## 3-Indolepropionic acid

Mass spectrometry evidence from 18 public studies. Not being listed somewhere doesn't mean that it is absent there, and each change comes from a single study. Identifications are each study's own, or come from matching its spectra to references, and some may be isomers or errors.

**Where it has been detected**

• blood plasma (Homo sapiens) | 3 studies
• feces (Homo sapiens) | 2 studies
• blood plasma (Mus musculus) | 2 studies
• frontal cortex (Mus musculus) | 2 studies
• blood plasma (Canis lupus familiaris) | 1 study
• fruit (Eriobotrya japonica) | 1 study
• esophagus (Homo sapiens) | 1 study
• heart (Mus musculus) | 1 study
• blood serum (Mus musculus) | 1 study
• astrocytes (Mus musculus) | 1 study

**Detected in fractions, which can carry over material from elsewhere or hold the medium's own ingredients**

• reactor water, culture medium (microbial community) | 1 study

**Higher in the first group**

• blood plasma of women with breast cancer vs blood plasma of women | stage 1 breast cancer vs healthy controls | 1.8x (n=19)
• blood plasma of women with breast cancer vs blood plasma of women | stage 2 breast cancer vs healthy controls | 1.8x (n=49)
• blood plasma of women with breast cancer vs blood plasma of women | stage 3 breast cancer vs healthy controls | 1.8x (n=47)
• plasma of mice bearing WM3311 human melanoma xenografts | long-chain triglyceride ketogenic diet vs control diet | 2x (n=10)
• plasma of mice bearing WM3311 human melanoma xenografts | LCT-MCT ketogenic diet vs control diet | 3.2x (n=10)
• phloem of white ash (Fraxinus americana) trees infested by emerald ash borer, sampled in a natural forest | infested gallery phloem vs adjacent uninfested phloem | quantified only in White ash gallery (n=4)

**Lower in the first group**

• blood plasma of adult humans | convalescent COVID-19 with sustained antibodies vs healthy | 5x (n=17)
• blood plasma of adult humans | convalescent COVID-19 with rapidly faded antibodies vs healthy | 2x (n=30)